Zea mays NAD(P)-binding Rossmann-fold superfamily protein (ZEAMMB73_Zm00001d006796)

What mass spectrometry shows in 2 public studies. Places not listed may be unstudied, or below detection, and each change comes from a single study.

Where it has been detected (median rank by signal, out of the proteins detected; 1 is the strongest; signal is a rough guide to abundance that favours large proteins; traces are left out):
- embryo [no. 700 of 1700 (1 study)]

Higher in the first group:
- mature embryo vs immature embryo [mature zygotic embryos of maize Tuxpeño VS-535 vs immature zygotic embryos of maize Tuxpeño VS-535]: 6.4x (n=3)
- PEG osmotic stress vs control in tolerant line [leaves of popcorn maize seedlings of the osmotic-tolerant inbred line 1824-2]: quantified only in Tolerant PEG (n=3)
- PEG osmotic stress vs control in sensitive line [leaves of popcorn maize seedlings of the osmotic-sensitive inbred line 1877-3]: quantified only in Sensitive PEG (n=3)

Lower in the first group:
- callus induced from immature embryo (one month) vs immature embryo [callus induced in culture from immature zygotic embryos of maize Tuxpeño VS-535 vs immature zygotic embryos of maize Tuxpeño VS-535]: quantified only in Immature embryo (n=3)